Title: Saccharomyces cerevisiae Transcription factor tau 91 kDa subunit (TFC6) [Q06339]

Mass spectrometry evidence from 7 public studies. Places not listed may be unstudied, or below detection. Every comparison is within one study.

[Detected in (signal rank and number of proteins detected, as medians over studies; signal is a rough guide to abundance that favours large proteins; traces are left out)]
cultured cells | rank 2400 of 3600 (2 studies, 2200 to 2700)

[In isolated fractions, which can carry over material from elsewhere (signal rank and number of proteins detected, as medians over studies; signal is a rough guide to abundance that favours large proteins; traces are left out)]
cultured cells, chromatin | rank 830 of 4300 (2 studies, 560 to 1100)

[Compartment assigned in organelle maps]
nucleus | yeast cells

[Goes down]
chromatin fraction of alpha-factor G1-arrested Saccharomyces cerevisiae cells | Zeocin vs untreated, in wild-type cells | 2.5× (n=3)

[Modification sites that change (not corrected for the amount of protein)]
S15 phosphorylation (Q06339): Saccharomyces cerevisiae cells grown in synthetic dextrose complete medium | rapamycin for 1 h vs untreated, in npr1 deletion cells | 1.6× lower (n=3)
S27 phosphorylation (Q06339): Saccharomyces cerevisiae cells grown in SD medium | heat shock vs exponential growth, both untreated | 5.1× higher (n=3)